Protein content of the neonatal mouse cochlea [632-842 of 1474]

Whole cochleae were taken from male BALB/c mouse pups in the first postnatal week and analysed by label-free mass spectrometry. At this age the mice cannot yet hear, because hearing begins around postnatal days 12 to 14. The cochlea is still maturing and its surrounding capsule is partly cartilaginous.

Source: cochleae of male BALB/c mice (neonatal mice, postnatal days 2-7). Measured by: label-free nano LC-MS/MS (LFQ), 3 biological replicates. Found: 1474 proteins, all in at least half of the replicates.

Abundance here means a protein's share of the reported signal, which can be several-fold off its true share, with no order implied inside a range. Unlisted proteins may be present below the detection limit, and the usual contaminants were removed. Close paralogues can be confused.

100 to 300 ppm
symbol,description
Acadm,"Medium-chain specific acyl-CoA dehydrogenase, mitochondrial"
Aco1,Cytoplasmic aconitate hydratase
Acp1,Low molecular weight phosphotyrosine protein phosphatase
Actr2,Actin-related protein 2
Add1,Alpha-adducin
Ak2,"Adenylate kinase 2, mitochondrial"
Akr7a2,Aflatoxin B1 aldehyde reductase member 2
Aldh6a1,"Methylmalonate-semialdehyde/malonate-semialdehyde dehydrogenase [acylating], mitochondrial"
Anp32e,Acidic leucine-rich nuclear phosphoprotein 32 family member E
Apcs,Serum amyloid P-component
Arpc1b,Actin-related protein 2/3 complex subunit 1B
Arpc2,Actin-related protein 2/3 complex subunit 2
Atp5me,"ATP synthase F(0) complex subunit e, mitochondrial"
Atp6v1e1,V-type proton ATPase subunit E 1
Banf1,Barrier-to-autointegration factor
Bub3,Mitotic checkpoint protein BUB3
Camk2d,Calcium/calmodulin-dependent protein kinase type II subunit delta
Canx,Calnexin
Capg,Macrophage-capping protein
Cavin1,Caveolae-associated protein 1
Cbr3,Carbonyl reductase [NADPH] 3
Ccar2,Cell cycle and apoptosis regulator protein 2
Ces1c,Carboxylesterase 1C
Chchd2,Coiled-coil-helix-coiled-coil-helix domain-containing protein 2
Cirbp,Cold-inducible RNA-binding protein
Clec3a,C-type lectin domain family 3 member A
Copg1,Coatomer subunit gamma-1
Copz1,Coatomer subunit zeta-1
Cpsf6,Cleavage and polyadenylation specificity factor subunit 6
Crip2,Cysteine-rich protein 2
Cryl1,Lambda-crystallin homolog
Cryz,Quinone oxidoreductase
Cs,"Citrate synthase, mitochondrial"
Csrp1,Cysteine and glycine-rich protein 1
Cst3,Cystatin-C
Ctbp1,C-terminal-binding protein 1
Ctsa,Lysosomal protective protein
Cyb5a,Cytochrome b5
Dab2,Disabled homolog 2
Dbn1,Drebrin
Dclk1,Serine/threonine-protein kinase DCLK1
Dctn1,Dynactin subunit 1
Ddah1,"N(G),N(G)-dimethylarginine dimethylaminohydrolase 1"
Ddb1,DNA damage-binding protein 1
Ddost,Dolichyl-diphosphooligosaccharide--protein glycosyltransferase 48 kDa subunit
Decr1,"2,4-dienoyl-CoA reductase [(3E)-enoyl-CoA-producing], mitochondrial"
Dlat,"Dihydrolipoyllysine-residue acetyltransferase component of pyruvate dehydrogenase complex, mitochondrial"
Dlst,"Dihydrolipoyllysine-residue succinyltransferase component of 2-oxoglutarate dehydrogenase complex, mitochondrial"
Dync1i2,Cytoplasmic dynein 1 intermediate chain 2
Efemp1,EGF-containing fibulin-like extracellular matrix protein 1
Eif1ax/Eif1a,"Eukaryotic translation initiation factor 1A, X-chromosomal"
Eif2s1,Eukaryotic translation initiation factor 2 subunit 1
Eif2s3x/Eif2s3y,"Eukaryotic translation initiation factor 2 subunit 3, X-linked"
Eif3g,Eukaryotic translation initiation factor 3 subunit G
Elob,Elongin-B
Emilin1,EMILIN-1
Enah,Protein enabled homolog
Eno2,Gamma-enolase
Epb41l2,Band 4.1-like protein 2
Fau,Small ribosomal subunit protein eS30
Fga,Fibrinogen alpha chain
Fgb,Fibrinogen beta chain
Fgg,Fibrinogen gamma chain
Ftl1,Ferritin light chain 1
Gart,Trifunctional purine biosynthetic protein adenosine-3
Gatd3,"Glutamine amidotransferase-like class 1 domain-containing protein 3, mitochondrial"
Glrx5,"Glutaredoxin-related protein 5, mitochondrial"
Gmps,GMP synthase [glutamine-hydrolyzing]
Gorasp2,Golgi reassembly-stacking protein 2
Grcc10,Protein C10
Gsr,"Glutathione reductase, mitochondrial"
H1-0,Histone H1.0
Hspb1,Heat shock protein beta-1
Idi1,Isopentenyl-diphosphate Delta-isomerase 1
Itih2,Inter-alpha-trypsin inhibitor heavy chain H2
Itpa,Inosine triphosphate pyrophosphatase
Jpt1,Jupiter microtubule associated homolog 1
Kars1,Lysine--tRNA ligase
Khdrbs1,"KH domain-containing, RNA-binding, signal transduction-associated protein 1"
Kpnb1,Importin subunit beta-1
Lap3,Cytosol aminopeptidase
Lgmn,Legumain
Lima1,LIM domain and actin-binding protein 1
Loxl4,Lysyl oxidase homolog 4
Lsm3,U6 snRNA-associated Sm-like protein LSm3
Lsm5,U6 snRNA-associated Sm-like protein LSm5
Lxn,Latexin
Macroh2a2,Core histone macro-H2A.2
Manf,Mesencephalic astrocyte-derived neurotrophic factor
Mbnl1,Muscleblind-like protein 1
Mia,Melanoma-derived growth regulatory protein
Mmp2,72 kDa type IV collagenase
Mthfd1,"C-1-tetrahydrofolate synthase, cytoplasmic"
Mydgf,Myeloid-derived growth factor
Napa,Alpha-soluble NSF attachment protein
Nasp,Nuclear autoantigenic sperm protein
Naxe,NAD(P)H-hydrate epimerase
Ncam1,Neural cell adhesion molecule 1
Ndufa8,NADH dehydrogenase [ubiquinone] 1 alpha subcomplex subunit 8
Ndufs3,"NADH dehydrogenase [ubiquinone] iron-sulfur protein 3, mitochondrial"
Ndufv1,"NADH dehydrogenase [ubiquinone] flavoprotein 1, mitochondrial"
Ndufv2,"NADH dehydrogenase [ubiquinone] flavoprotein 2, mitochondrial"
Nedd4,E3 ubiquitin-protein ligase NEDD4
Nedd8,Ubiquitin-like protein NEDD8
Nherf1,Na(+)/H(+) exchange regulatory cofactor NHE-RF1
Nit2,Omega-amidase NIT2
Npepps,Puromycin-sensitive aminopeptidase
Nucb2,Nucleobindin-2
Nudt21,Cleavage and polyadenylation specificity factor subunit 5
Nutf2,Nuclear transport factor 2
Ola1,Obg-like ATPase 1
P3h3,Prolyl 3-hydroxylase 3
Pabpn1,Polyadenylate-binding protein 2
Paics,Bifunctional phosphoribosylaminoimidazole carboxylase/phosphoribosylaminoimidazole succinocarboxamide synthetase
Pbdc1,Protein PBDC1
Pcolce,Procollagen C-endopeptidase enhancer 1
Pdcd6,Programmed cell death protein 6
Pdxk,Pyridoxal kinase
Pfas,Phosphoribosylformylglycinamidine synthase
Pfdn2,Prefoldin subunit 2
Pfdn6,Prefoldin subunit 6
Pfn2,Profilin-2
Pgd,"6-phosphogluconate dehydrogenase, decarboxylating"
Pgm1,Phosphoglucomutase-1
Plcd1,"1-phosphatidylinositol 4,5-bisphosphate phosphodiesterase delta-1"
Plod1,"Procollagen-lysine,2-oxoglutarate 5-dioxygenase 1"
Pnp,Purine nucleoside phosphorylase
Postn,Periostin
Ppid,Peptidyl-prolyl cis-trans isomerase D
Ppp1ca,Serine/threonine-protein phosphatase PP1-alpha catalytic subunit
Ppp1r1b,Protein phosphatase 1 regulatory subunit 1B
Prep,Prolyl endopeptidase
Prkar1a,cAMP-dependent protein kinase type I-alpha regulatory subunit
Prkar2b,cAMP-dependent protein kinase type II-beta regulatory subunit
Prph,Peripherin
Prps1/Prps2,Ribose-phosphate pyrophosphokinase 1
Psmb1,Proteasome subunit beta type-1
Psmb2,Proteasome subunit beta type-2
Psmb5,Proteasome subunit beta type-5
Psmc1,26S proteasome regulatory subunit 4
Psmd14,26S proteasome non-ATPase regulatory subunit 14
Psmd5,26S proteasome non-ATPase regulatory subunit 5
Psmd7,26S proteasome non-ATPase regulatory subunit 7
Ptpa,Serine/threonine-protein phosphatase 2A activator
Pycr3,Pyrroline-5-carboxylate reductase 3
Q91V76,Ester hydrolase C11orf54 homolog
Rab2a/Rab2b,Ras-related protein Rab-2A
Rab7a,Ras-related protein Rab-7a
Rad23b,UV excision repair protein RAD23 homolog B
Rbbp7,Histone-binding protein RBBP7
Rbbp9,Serine hydrolase RBBP9
Rbm14,RNA-binding protein 14
Rnaset2b/Rnaset2a,Ribonuclease T2-B
Rpl17,Large ribosomal subunit protein uL22
Rpl24,Large ribosomal subunit protein eL24
Rpl27a,Large ribosomal subunit protein uL15
Rpl35,Large ribosomal subunit protein uL29
Rpl38,Large ribosomal subunit protein eL38
Rpn1,Dolichyl-diphosphooligosaccharide--protein glycosyltransferase subunit 1
Rps10,Small ribosomal subunit protein eS10
Rps23,Small ribosomal subunit protein uS12
Rps26,Small ribosomal subunit protein eS26
Rps27/Rps27l,Small ribosomal subunit protein eS27
Safb,Scaffold attachment factor B1
Sars1,"Serine--tRNA ligase, cytoplasmic"
Scp2,Sterol carrier protein 2
Sec13,Protein SEC13 homolog
Sec23a,Protein transport protein Sec23A
Septin5,Septin-5
Septin9,Septin-9
Serpina1c,Alpha-1-antitrypsin 1-3
Sf3a3,Splicing factor 3A subunit 3
Sgta,Small glutamine-rich tetratricopeptide repeat-containing protein alpha
Sh3bgrl3,SH3 domain-binding glutamic acid-rich-like protein 3
Smarce1,SWI/SNF-related matrix-associated actin-dependent regulator of chromatin subfamily E member 1
Smc1a,Structural maintenance of chromosomes protein 1A
Sncg,Gamma-synuclein
Snrpa,U1 small nuclear ribonucleoprotein A
Snrpa1,U2 small nuclear ribonucleoprotein A'
Snrpd1,Small nuclear ribonucleoprotein Sm D1
Snrpf,Small nuclear ribonucleoprotein F
Snx1,Sorting nexin-1
Snx6,Sorting nexin-6
Sod2,"Superoxide dismutase [Mn], mitochondrial"
Sorbs2,Sorbin and SH3 domain-containing protein 2
Sparcl1,SPARC-like protein 1
Spp1,Osteopontin
Srsf5,Serine/arginine-rich splicing factor 5
Stoml2,"Stomatin-like protein 2, mitochondrial"
Tax1bp3,Tax1-binding protein 3
Tcea1,Transcription elongation factor A protein 1
Timm13,Mitochondrial import inner membrane translocase subunit Tim13
Timm8a1,Mitochondrial import inner membrane translocase subunit Tim8 A
Timm9,Mitochondrial import inner membrane translocase subunit Tim9
Tln2,Talin-2
Tmem263,Transmembrane protein 263
Tnc,Tenascin
Tpd52l2,Tumor protein D54
Tpp1,Tripeptidyl-peptidase 1
Tubb3,Tubulin beta-3 chain
Txndc12,Thioredoxin domain-containing protein 12
Ube2i,SUMO-conjugating enzyme UBC9
Ubqln2,Ubiquilin-2
Ufm1,Ubiquitin-fold modifier 1
Uggt1,UDP-glucose:glycoprotein glucosyltransferase 1
Uqcrb,Cytochrome b-c1 complex subunit 7
Uqcrfs1,"Cytochrome b-c1 complex subunit Rieske, mitochondrial"
Vps29,Vacuolar protein sorting-associated protein 29
Vtn,Vitronectin
Xpnpep1,Xaa-Pro aminopeptidase 1
Zyx,Zyxin